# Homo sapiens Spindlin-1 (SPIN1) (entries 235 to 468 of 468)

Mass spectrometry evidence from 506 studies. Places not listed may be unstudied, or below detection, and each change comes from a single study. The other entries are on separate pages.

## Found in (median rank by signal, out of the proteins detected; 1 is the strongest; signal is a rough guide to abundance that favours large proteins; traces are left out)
- gastric cancer cell lines	no. 3900 of 7500 (1 study)
- giant cell tumor of bone cells	no. 3800 of 7000 (1 study)
- mesenchymal stem cells	no. 3800 of 6900 (2 studies, 3200 to 4300)
- IMR-90 cells	no. 3900 of 7500 (1 study)
- Caco-2 cells	no. 3800 of 7100 (2 studies, 3500 to 4200)
- iPSC-derived cardiomyocyte differentiation culture	no. 3000 of 4400 (1 study)
- OCI-AML5 cells	no. 3500 of 5900 (1 study)
- bone marrow mesenchymal stem cells	no. 3400 of 5500 (2 studies, 2800 to 4000)
- colorectal cancer organoids	no. 3600 of 6300 (2 studies, 3000 to 4300)
- choroid plexus organoids	no. 3600 of 6300 (1 study)
- SCC13 cells	no. 3000 of 4400 (1 study)
- osteoblasts	no. 3900 of 7100 (1 study)
- astrocytes	no. 3400 of 5600 (1 study)
- NB4 cells	no. 3600 of 6000 (1 study)
- CD8+ CAR-T cells	no. 3700 of 6400 (1 study)
- HaCaT cells (Homo sapiens with Human alphaherpesvirus 1)	no. 3500 of 5800 (1 study)
- A549 cells	no. 4000 of 7400 (14 studies, middle half 3800 to 4100)
- tumor	no. 3700 of 6200 (1 study)
- colon organoids	no. 4000 of 7500 (1 study)
- ML-2 cells	no. 3600 of 5800 (1 study)
- iPSC-derived astrocytes (Homo sapiens with JC polyomavirus)	no. 4100 of 7600 (1 study)
- KMS-34 cells	no. 3200 of 4700 (1 study)
- DKFZ-BT66 cells	no. 3500 of 5700 (1 study)
- Caco-2 cells (Homo sapiens with Severe acute respiratory syndrome coronavirus 2)	no. 3700 of 6100 (2 studies, 3200 to 4200)
- KCNR cells	no. 4400 of 8700 (1 study)
- luminal progenitor cells	no. 3600 of 5800 (1 study)
- germinal vesicle oocytes	no. 3700 of 6000 (1 study)
- KM12C cells	no. 3900 of 6800 (1 study)
- colorectal adenoma	no. 3700 of 6300 (2 studies, 3600 to 3800)
- MCF-7 cells	no. 3800 of 6400 (13 studies, middle half 2700 to 3900)
- MCF10A cells	no. 4300 of 8400 (2 studies, 3800 to 4800)
- neural stem cells	no. 4400 of 8400 (2 studies, 2800 to 5900)
- cancer-associated fibroblasts	no. 3900 of 6700 (2 studies, 3800 to 4000)
- LNCaP cells	no. 3900 of 6600 (3 studies, 2500 to 4400)
- HAP1 cells	no. 4000 of 7100 (9 studies, middle half 3400 to 4200)
- T-REx-293 cells	no. 4000 of 7100 (2 studies, 3600 to 4500)
- SK-MEL-28 cells	no. 5000 of 11000 (1 study)
- HUVEC-CS cells	no. 3700 of 5900 (1 study)
- H4 cells	no. 3500 of 5100 (1 study)
- SW1990 cells	no. 4000 of 7000 (1 study)
- SCaBER cells	no. 3600 of 5400 (1 study)
- MM6 cells	no. 3800 of 5900 (1 study)
- SW1463 cells	no. 4500 of 8600 (1 study)
- OCI-AML2 cells	no. 3600 of 5200 (2 studies, 3000 to 4100)
- Mast97 cells	no. 4600 of 8700 (1 study)
- neural progenitor cells	no. 4200 of 7300 (3 studies, 1400 to 4700)
- SNU-C5 cells (Homo sapiens with Escherichia coli)	no. 4700 of 9100 (1 study)
- KM12L4a cells	no. 3700 of 5600 (1 study)
- H441 cells	no. 4400 of 7700 (2 studies, 4200 to 4500)
- LS180 cells	no. 5200 of 11000 (1 study)
- pancreatic neuroendocrine neoplasm	no. 4200 of 7000 (1 study)
- TT cells	no. 4500 of 8100 (1 study)
- NCI-H2030 cells	no. 4000 of 6200 (1 study)
- PANC-1 cells	no. 4600 of 8200 (2 studies, 3900 to 5300)
- Panc 10.05 cells	no. 3700 of 5500 (1 study)
- HFFF-TERT fibroblasts (Homo sapiens with human cytomegalovirus)	no. 4300 of 7300 (1 study)
- naive T cells	no. 3700 of 5400 (1 study)
- hESC-derived organoids	no. 4300 of 7200 (1 study)
- breast	no. 4100 of 6600 (2 studies, 3900 to 4400)
- AsPC-1 cells	no. 4200 of 6700 (1 study)
- glioblastoma cells	no. 4800 of 8700 (2 studies, 3600 to 5900)
- HFFF2 cells	no. 4200 of 6700 (1 study)
- PLB-985 cells	no. 3900 of 5900 (1 study)
- BT-20 cells	no. 4600 of 8100 (1 study)
- KM12 cells	no. 4300 of 6700 (1 study)
- WM239A cells	no. 4400 of 7100 (1 study)
- Flp-In 293 cells	no. 4600 of 7700 (1 study)
- D283 Med cells	no. 5100 of 9600 (1 study)
- SNU-C5 cells	no. 4700 of 8000 (1 study)
- liver metastasis	no. 4400 of 7000 (1 study)
- placenta barrier model	no. 4500 of 7200 (1 study)
- Calu-3 cells	no. 4600 of 7400 (2 studies, 4200 to 4900)
- A549-ACE2 cells	no. 4200 of 6300 (1 study)
- iPSC-derived cardiac cells	no. 4400 of 6800 (1 study)
- pancreas	no. 4300 of 6400 (1 study)
- OV81.2 cells	no. 4500 of 7200 (1 study)
- lung	no. 5300 of 9800 (2 studies, 4900 to 5800)
- SK-MEL-2 cells	no. 4400 of 6600 (1 study)
- cholangiocytes	no. 4700 of 7500 (1 study)
- K562 cells	no. 4800 of 7900 (6 studies, 4400 to 5200)
- A549 cells (Homo sapiens with Simian adenovirus Y25 with Severe acute respiratory syndrome coronavirus 2)	no. 4400 of 6400 (1 study)
- A-498 cells	no. 4700 of 7400 (1 study)
- iPSC-derived microglia	no. 4400 of 6500 (1 study)
- SEM cells	no. 5100 of 8100 (1 study)
- endothelial colony forming cells	no. 5200 of 8300 (1 study)
- retinal pigment epithelium	no. 4800 of 7100 (1 study)
- GSC456 glioblastoma stem cells	no. 4800 of 7000 (1 study)
- prefrontal cortex	no. 5400 of 8500 (1 study)
- hippocampal graft (Homo sapiens with Mus musculus)	no. 5100 of 7600 (1 study)
- Calu-3 cells (Homo sapiens with Severe acute respiratory syndrome coronavirus 2)	no. 5000 of 7400 (3 studies, 4400 to 5200)
- microglia	no. 5000 of 7200 (1 study)
- aortic endothelial cells	no. 5400 of 8600 (1 study)
- brain endothelial cells	no. 5400 of 8500 (1 study)
- lung endothelial cells	no. 5500 of 8500 (1 study)
- RC-K8 cells	no. 5300 of 7800 (1 study)
- OCI-Ly1 cells	no. 5400 of 7900 (1 study)
- kidney endothelial cells	no. 5600 of 8500 (1 study)
- head and neck squamous cell carcinoma tumor	no. 5900 of 9200 (1 study)
- colorectal tumor	no. 6300 of 10000 (1 study)
- liver endothelial cells	no. 5800 of 8400 (1 study)
- NCI-H929 cells	no. 5900 of 8500 (1 study)
- cardiac endothelial cells	no. 5900 of 8400 (1 study)

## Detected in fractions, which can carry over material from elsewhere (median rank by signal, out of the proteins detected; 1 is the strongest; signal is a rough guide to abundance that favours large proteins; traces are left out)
- naive pluripotent stem cells, chromatin	no. 780 of 5600 (1 study)
- MDA-MB-231 cells, nucleus	no. 1400 of 4600 (1 study)
- fibroblasts, nucleus (Homo sapiens with Murine respirovirus)	no. 1900 of 6600 (1 study)
- fibroblasts, nucleus	no. 2000 of 6600 (1 study)

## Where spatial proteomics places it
- nucleus	U2OS cells, NCI-H1568 cells, NCI-H1975 cells, NCI-H2009 cells, NCI-H727 cells, HEK293 cells, CFBE41o- cells
- nucleosol	HCC827 cells, MCF7 cells, NCI-H322 cells

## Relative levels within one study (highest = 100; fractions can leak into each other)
- bone cancer cell lines 100, upper aerodigestive tract cancer cell lines 72, esophagus cancer cell lines 63, autonomic ganglia cancer cell lines 62, down to skin cancer cell lines 34
- HCC1187 cells 100, BT-549 cells 81, HCC1937 cells 73, HCC1954 cells 72, down to HCC1569 cells 51
- induced pluripotent stem cells 100, RKO cells 62, HT-29 cells 49
- RS4;11 cells 100, Kasumi-1 cells 44, KG-1 cells 43, KG-1a cells 42, down to PL-21 cells 15
- G-361 cells 100, RPMI-7951 cells 71, SK-MEL-3 cells 55, A375 cells 43, down to SK-MEL-1 cells 41
- COG-LL-355h cells 100, MHH-CALL-3 cells 89, 380 cells 82, COG-LL-319h cells 78, down to COG-LL-356h cells 31
- KYSE-270 cells 100, SU.86.86 cells 74, COR-L24 cells 56, TT cells 37
- induced pluripotent stem cells 100, iPSC-derived endothelial cells 38, HUVEC 19
- Hep3B cells 100, SNU-387 cells 87, PH5CH hepatocytes 87, HuH-6 cells 69, down to PLC/PRF/5 cells 29
- SK-MEL-147 cells 100, BLM cells 79, LPS141 cells 77, Jurkat cells 68, down to K562 cells 19
- Hep3B cells 100, SNU-387 cells 88, PH5CH cells 86, PH5CH-LTm cells 78, down to PLC/PRF/5 cells 28
- SK-OV-3 cells 100, IGROV1 cells 85, A2780 cells 68, KURAMOCHI cells 47, down to NIH:OVCAR-3 cells 39
- fractions of neural stem cells: nucleus 100, whole 22, cytosol 16
- MOLM-16 cells 100, NOMO-1 cells 62, K562 cells 49

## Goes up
- DZNep vs vehicle, mock-infected, in human A549-ACE2 cells: 1.6-fold (n=4)
- cortical organoids (IDMA medium) vs undifferentiated iPSCs, in 10-week cortical organoids differentiated from human induced pluripotent stem cells vs human induced pluripotent stem cells (UCLiOO017-A-1 line): 2.5-fold (n=3)
- MRPS27 knockout vs wild type, in human HEK293 cells: 1.8-fold (n=4)
- 50 µM mitragynine (24 h) vs DMSO vehicle, in human HT-29 colorectal adenocarcinoma cells: 1.6-fold (n=5)
- day 1 vs day 0 of neuronal differentiation, in H9 human embryonic stem cells differentiating into induced neurons by NGN2 induction: 1.3-fold (n=2)
- day 12 vs day 0 of neuronal differentiation, in H9 human embryonic stem cells differentiating into induced neurons by NGN2 induction: 1.3-fold (n=2)
- iPSC 201B7 vs parental dermal fibroblasts, in human induced pluripotent stem cells 201B7 vs human dermal fibroblasts HDF1388 in culture: 2.3-fold (n=3)
- day 28 of neuronal differentiation vs undifferentiated iPSCs, in human KOLF2.1J iPSCs differentiated into neurons in culture: 1.8-fold (n=5)
- day 4 of differentiation vs day 0 iPSCs, in human Ff-I01 iPSCs differentiated into hepatocyte-like cells in 2D culture: 1.6-fold (n=2)
- large cell neuroendocrine carcinoma vs adenocarcinoma, in early-stage non-small cell lung cancer tumours: 1.5-fold (n=10)
- tamoxifen-resistant (TAMR) vs parental, both serum-starved and unstimulated, in human MCF7 breast cancer cells: 1.5-fold (n=3)
- tamoxifen-resistant (TAMR) cells with 4-hydroxytamoxifen vs parental cells in normal medium, in human MCF7 breast cancer cells: 1.6-fold (n=3)
- long-term estrogen deprivation vs parental regular medium, in human MCF7 breast cancer cells: 1.6-fold (n=3)
- H2O2 (60 min) vs untreated, in chromatin fraction of human U2OS cells: 2-fold (n=4)

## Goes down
- 6 Gy irradiation (48 h) vs untreated, in PBRM1 knockout cells, in human 1BR3-hTERT immortalized fibroblasts: 1.5-fold (n=2)
- 22Rv1 prostate cancer cells vs benign RWPE-1 cells, both in MEM, in human 22Rv1 prostate cancer cells vs human RWPE-1 benign prostate epithelial cells: 2.4-fold (n=3)
- auranofin vs untreated control, in human A375 melanoma cells: 1.8-fold (n=3)
- EBV infection (2 days) vs uninfected, in primary B cells isolated from human peripheral blood and cultured: 1.9-fold (n=3)
- EBV infection (4 days) vs uninfected, in primary B cells isolated from human peripheral blood and cultured: 1.6-fold (n=3)
- EBV infection (7 days) vs uninfected, in primary B cells isolated from human peripheral blood and cultured: 1.5-fold (n=3)
- EBV infection (14 days) vs uninfected, in primary B cells isolated from human peripheral blood and cultured: 1.5-fold (n=3)
- late basophilic stage vs proerythroblast/early basophilic stage, in FACS-sorted erythroid cells from in vitro differentiation of human CD34+ hematopoietic stem and progenitor cells: 7-fold (n=4)
- orthochromatic stage vs polychromatophilic stage, in FACS-sorted erythroid cells from in vitro differentiation of human CD34+ hematopoietic stem and progenitor cells: 1.7-fold (n=4)
- MVA infection (8 h) vs mock-infected, in human HFFF-TERT telomerase-immortalised foreskin fibroblasts: 1.6-fold (n=2)
- MVA infection (12 h) vs mock-infected, in human HFFF-TERT telomerase-immortalised foreskin fibroblasts: 2.2-fold (n=2)
- MVA infection (18 h) vs mock-infected, in human HFFF-TERT telomerase-immortalised foreskin fibroblasts: 2.9-fold (n=2)
- MVA infection with cytosine arabinoside (18 h) vs mock-infected, in human HFFF-TERT telomerase-immortalised foreskin fibroblasts: 1.5-fold (n=2)
- CD44 siRNA knockdown vs control, in human Hs578T breast cancer cells: 1.4-fold (n=3)
- ionizing radiation-induced senescence vs proliferating cells, in human hTERT RPE-1 retinal pigment epithelial cells: 5.2-fold (n=4)
- PHLDA1 silencing vs control shRNA, in human IMR-32 neuroblastoma cells stably transduced with shRNA lentivirus: 1.5-fold (n=5)
- replicative senescent vs proliferative, in NP-40-insoluble fraction of human IMR90 lung fibroblasts: 2-fold (n=4)
- replicative senescent vs proliferative, both ATP-supplemented, in NP-40-soluble fraction of human IMR90 lung fibroblasts: 1.8-fold (n=4)
- replicative senescent vs proliferative, in total lysate of human IMR90 lung fibroblasts: 1.6-fold (n=4)
- Inflachromene (5 days) vs untreated, in proliferative early-passage human IMR90 lung fibroblasts: 2.2-fold (n=3)
- serum starvation (0.01% FBS, 1 day) vs complete medium, in proliferative early-passage human IMR90 lung fibroblasts: 1.8-fold (n=3)
- day 60 vs day 5 of maturation, wild type, in human iPSC-derived cardiomyocytes: 4.8-fold (n=3)
- day 60 vs day 5 of maturation, cTnC D65A mutant, in human iPSC-derived cardiomyocytes: 2.8-fold (n=3)
- iPSC-derived endothelial cells (day 21) vs undifferentiated iPSCs, in human iPSC-derived endothelial cells vs human induced pluripotent stem cells: 2.4-fold (n=3)
- day 17 of differentiation vs day 0, in human induced pluripotent stem cells differentiated into keratinocytes in culture: 1.6-fold (n=5)
- HSV-1 (MOI 0.1, 5 days) vs mock infection, in human iPSC-derived (KOLF2.1J) neurons differentiated for 21 days: 2-fold (n=3)
- HSV-1 (MOI 1, 5 days) vs mock infection, in human iPSC-derived (KOLF2.1J) neurons differentiated for 21 days: 1.8-fold (n=3)
- day 13 of differentiation vs day 0 iPSCs, in human Ff-I01 iPSCs differentiated into hepatocyte-like cells in 2D culture: 1.6-fold (n=3)
- day 17 of differentiation vs day 0 iPSCs, in human Ff-I01 iPSCs differentiated into hepatocyte-like cells in 2D culture: 2-fold (n=2)
- day 21 of differentiation vs day 0 iPSCs, in human Ff-I01 iPSCs differentiated into hepatocyte-like cells in 2D culture: 2.8-fold (n=3)
- differentiation day 2 (48 h) vs proliferating myoblasts (day -1), in immortalized human KM155C25 skeletal muscle satellite cells: 1.4-fold (n=3)
- differentiation day 3 (72 h) vs proliferating myoblasts (day -1), in immortalized human KM155C25 skeletal muscle satellite cells: 2-fold (n=3)
- differentiation day 4 (96 h) vs proliferating myoblasts (day -1), in immortalized human KM155C25 skeletal muscle satellite cells: 2-fold (n=3)
- LNCaP prostate cancer cells vs benign RWPE-1 cells, both in MEM, in human LNCaP prostate cancer cells vs human RWPE-1 benign prostate epithelial cells: 1.9-fold (n=3)
- palbociclib (7 days) vs DMSO, in serum-containing medium, in human MDA-MB-231 breast cancer cells: 2.3-fold (n=2)
- palbociclib (7 days) vs DMSO, serum-free medium for the last 24 h, in human MDA-MB-231 breast cancer cells: 2-fold (n=3)
- radioresistant vs parental (radiosensitive), in human MDA-MB-231 triple-negative breast cancer cells: 1.8-fold (n=3)
- PMA (96 h) vs untreated, in human MO3.13 oligodendroglial cell line: 1.5-fold (n=3)
- PMA vs untreated, in human MO3.13 oligodendroglial cell line: 1.9-fold (n=3)
- IGF1 supplementation vs none, day 3 of differentiation, in primary human myotubes differentiated in culture from skeletal muscle myoblasts in serum-free medium: 2.2-fold (n=4)
- IGF1 supplementation vs none, day 5 of differentiation, in primary human myotubes differentiated in culture from skeletal muscle myoblasts in serum-free medium: 3.8-fold (n=4)
- IGF1 supplementation vs none, day 7 of differentiation, in primary human myotubes differentiated in culture from skeletal muscle myoblasts in serum-free medium: 3.3-fold (n=4)
- IGF1 supplementation vs none, day 8 of differentiation, in primary human myotubes differentiated in culture from skeletal muscle myoblasts in serum-free medium: 2.4-fold (n=4); this study has 3 more such comparisons
- wheldone (1 µM, 24 h) vs DMSO, in human OV231 ovarian cancer cells: 1.8-fold (n=3)
- PC3 prostate cancer cells vs benign RWPE-1 cells, both in MEM, in human PC3 prostate cancer cells vs human RWPE-1 benign prostate epithelial cells: 2.7-fold (n=3)
- day 18 vs day 0 of neuronal induction, 2D culture, in human ReNcell neural stem cells differentiated into neurons: 1.6-fold (n=2)
- day 18 vs day 0 of neuronal induction, 3D culture, in human ReNcell neural stem cells differentiated into neurons: 1.7-fold (n=2)
- palbociclib alone (enlarged) vs palbociclib plus Torin1 for 6 days, in human RPE1 cells arrested in G1 with palbociclib: 1.5-fold (n=3)
- enlarged cells vs contact-inhibited cells, both in palbociclib for 6 days, in human RPE1 cells arrested in G1 with palbociclib: 1.4-fold (n=3)
- FT671 vs DMSO, undifferentiated, in human SH-SY5Y neuroblastoma cells: 1.8-fold (n=3)
- differentiation for 10 days vs undifferentiated, wild type, in human SH-SY5Y neuroblastoma cells: 2-fold (n=3)
- MVA infection (12 h) vs mock-infected (12 h), in PMA-differentiated human THP-1 macrophages: 2.2-fold (n=2)
- MVA infection with cytosine arabinoside (12 h) vs mock-infected (12 h), in PMA-differentiated human THP-1 macrophages: 2.1-fold (n=2)
- PMA-differentiated M0 macrophages vs undifferentiated THP-1 monocytes, in PMA-differentiated human THP-1 macrophages vs human THP-1 cells: 1.7-fold (n=3)
- 2% DMSO vs N2B27 medium without DMSO, in human naive pluripotent stem cells differentiated in 2D culture toward trophectoderm: 1.7-fold
- Nutlin-3a (24 h) vs DMSO, in RFX7 knock-out cells, in human U2OS osteosarcoma cells: 1.7-fold (n=10)
- etoposide-resistant WERI-ETOR vs parental WERI-RB1, in human WERI-RB1 retinoblastoma cells: 1.6-fold (n=5)
- aging vs control, in human WI-38 fibroblast cells: 3.9-fold

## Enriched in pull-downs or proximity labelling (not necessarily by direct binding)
- IL-12alpha co-IP vs empty vector, both UV-irradiated, in co-immunoprecipitates from transfected human cells: 3.4-fold (n=3)
- IL-23alpha co-IP vs empty vector, both UV-irradiated, in co-immunoprecipitates from transfected human cells: 4-fold (n=3)
- N-terminal BirA-PAX3-FOXO1 proximity labelling vs BirA alone, in streptavidin pull-downs of biotinylated proteins from human HEK293T cells: 2.4-fold (n=4)
- TRIM24 pull-down vs IgG, in RIME pull-downs from human MCF-7 cells: quantified only in MCF-7 TRIM24 (n=4)
- SUMO2/3 pull-down vs IgG control pull-down, vehicle-treated, in RIME chromatin pull-downs from human VCaP cells: 13-fold (n=3)

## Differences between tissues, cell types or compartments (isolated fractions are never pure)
- blood outgrowth endothelial cells vs umbilical vein endothelial cells, both untreated, in Homo sapiens: 3.1-fold lower (n=3)
- nucleus vs cytosol, resting cells, in Homo sapiens CD4+ T cells: 5.2-fold higher (n=3)
- isolated cerebral vessels vs bulk cortical tissue, in cortical brain tissue of healthy adult humans: 2-fold higher (n=4)
- nucleus vs cytoplasm in mock-infected cells, in Homo sapiens cultured cells: 54-fold higher (n=4)
- nuclear vs cytoplasmic fraction, mock-infected, in Homo sapiens foreskin fibroblasts: 1.6-fold higher (n=3)
- nuclear fraction vs cytoplasmic fraction, in Homo sapiens HEK293F cells: 4-fold higher (n=4)
- HepG2 cells vs PH5CH hepatocytes, in Homo sapiens: 1.9-fold lower (n=3)
- HLE cells vs PH5CH hepatocytes, in Homo sapiens: 1.9-fold lower (n=3)
- HT-29 cells vs iPSCs, in Homo sapiens: 1.9-fold lower (n=3)
- HUVECs vs iPSCs, in Homo sapiens: 5.2-fold lower (n=3)
- hiPS cells vs HEK293 cells, both carrying inducible KRAB-dCas9, in Homo sapiens: 3.5-fold higher (n=3)
- neurites vs somata, wild-type ZNF804A, in Homo sapiens iPSC-derived cortical neurons: 2.7-fold lower (n=5)
- CD44-negative GLAST-negative oligodendrocyte-like cells vs CD44-positive GLAST-positive astrocyte-like cells, in sorted cells of the IDH1-mutant astrocytoma-derived line LGG275 after growth factor withdrawal: 1.6-fold higher (n=3)
- nucleus vs whole cell input, in human neural stem cells: 4.5-fold higher (n=4)
- nucleus vs cytosol, in human neural stem cells: 6.2-fold higher (n=4)
- hSYN1::dTomato+ neurons vs SOX2::EGFP+ progenitors at day 40, in Homo sapiens: 1.8-fold higher (n=3)
- hSYN1::dTomato+ neurons vs SOX2::EGFP+ progenitors at day 60, in Homo sapiens: 1.4-fold higher (n=3)
- hSYN1::dTomato+ neurons vs SOX2::EGFP+ progenitors at day 120, in Homo sapiens: 1.4-fold higher (n=3)
- RKO cells vs iPSCs, in Homo sapiens: 1.6-fold lower (n=3)
- spinal cord vs cerebral cortex, in formalin-fixed paraffin-embedded mid-gestation human fetal brain tissue (14-16 gestational weeks): 3.7-fold lower (n=6)

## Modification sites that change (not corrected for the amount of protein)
- K7 acetylation (Q9Y657): MS-275 (3 µM, 24 h) vs untreated, in human HAP1 cells: 1.5-fold higher (n=3)
- S124 phosphorylation (Q9Y657): HBSS starvation (1 h) vs fed DMEM, in human A549 cells: 1.6-fold lower (n=6)
- S124 phosphorylation (Q9Y657): 30 min anti-IgM stimulation vs unstimulated, both with DMSO solvent, in human BL-2 Burkitt lymphoma cells: 1.3-fold lower (n=2)
- S124 phosphorylation (Q9Y657): vvDD-IL2 vaccinia virus infection vs mock, in human PANC-1 pancreatic carcinoma cells: 1.6-fold lower (n=4)
- S124 phosphorylation (Q9Y657): copanlisib plus subasumstat (24 h) vs vehicle control (24 h), in human pancreatic ductal adenocarcinoma cells: 2.1-fold lower (n=3)
- S124 phosphorylation (Q9Y657): DYRK1A(WT)-SFB overexpression vs parental, in human RPE-1 retinal pigment epithelial cells: 2.8-fold lower (n=4)
- S124 phosphorylation (Q9Y657): kinase-dead DYRK1A(K188R)-SFB vs wild-type DYRK1A-SFB overexpression, in human RPE-1 retinal pigment epithelial cells: 3-fold higher (n=4)
- S124 phosphorylation (Q9Y657): LB-100 (4 µM, 12 h) vs untreated, in human SW-480 colorectal adenocarcinoma cells: 1.7-fold higher (n=4)
- S196 phosphorylation (Q9Y657): 4 days vs 0 min of differentiation, in human pluripotent stem cells differentiating into cerebral organoids: 1.5-fold higher (n=4)
- S196 phosphorylation (Q9Y657): 8 days vs 0 min of differentiation, in human pluripotent stem cells differentiating into cerebral organoids: 1.4-fold higher (n=4)
- S199 phosphorylation (Q9Y657): 4 days vs 0 min of differentiation, in human pluripotent stem cells differentiating into cerebral organoids: 1.4-fold higher (n=4)
- S199 phosphorylation (Q9Y657): 8 days vs 0 min of differentiation, in human pluripotent stem cells differentiating into cerebral organoids: 1.4-fold higher (n=4)
- S38 phosphorylation (Q9Y657): USP7 inhibitor (2 h) vs untreated, in human retinal pigment epithelial cells: 2.2-fold higher (n=3)
- S38 phosphorylation (Q9Y657): USP7 inhibitor (4 h) vs untreated, in human retinal pigment epithelial cells: 2.3-fold higher (n=2)
- S38 phosphorylation (Q9Y657): okadaic acid vs untreated, in human retinal pigment epithelial cells: 3.3-fold higher (n=3)